Helicobacter pylori 6-phosphogluconolactonase (pgl) [Q9ZKB1]

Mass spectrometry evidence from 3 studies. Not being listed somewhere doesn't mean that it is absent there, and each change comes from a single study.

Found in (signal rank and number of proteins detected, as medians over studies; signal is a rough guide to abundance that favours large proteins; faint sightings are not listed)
cultured cells | no. 570 of 1100 (3 studies, 330 to 710)

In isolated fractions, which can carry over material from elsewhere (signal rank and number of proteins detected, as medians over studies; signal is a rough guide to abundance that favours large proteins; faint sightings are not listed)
cultured cells, shaving supernatant | no. 170 of 800 (1 study)

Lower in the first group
trypsin shaving vs no trypsin, 10 min, unfixed cells [shaving supernatant of live Helicobacter pylori strain J99 cells]: 2.3-fold (n=4)
trypsin shaving vs no trypsin, 20 min, unfixed cells [shaving supernatant of live Helicobacter pylori strain J99 cells]: 2.3-fold (n=4)
trypsin shaving vs no trypsin, 30 min, unfixed cells [shaving supernatant of live Helicobacter pylori strain J99 cells]: 1.9-fold (n=4)